cDNA, FLJ92803, highly similar to Homo sapiens hydroxysteroid (17-beta) dehydrogenase 4 (HSD17B4), mRNA (B2R659) in Homo sapiens

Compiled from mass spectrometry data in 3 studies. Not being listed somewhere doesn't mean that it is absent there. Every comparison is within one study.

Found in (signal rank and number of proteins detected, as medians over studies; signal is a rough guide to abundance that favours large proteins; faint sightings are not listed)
- organotypic epidermis	rank 440 of 6700 (1 study)
- gingival fibroblasts (Homo sapiens with Human alphaherpesvirus 1)	rank 550 of 5200 (1 study)

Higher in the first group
- day 12 of HC3X differentiation vs day 0 undifferentiated — human induced pluripotent stem cells undergoing hepatogenic differentiation — 1.6-fold (n=4)
- day 20 of HC3X differentiation vs day 0 undifferentiated — human induced pluripotent stem cells undergoing hepatogenic differentiation — 1.7-fold (n=4)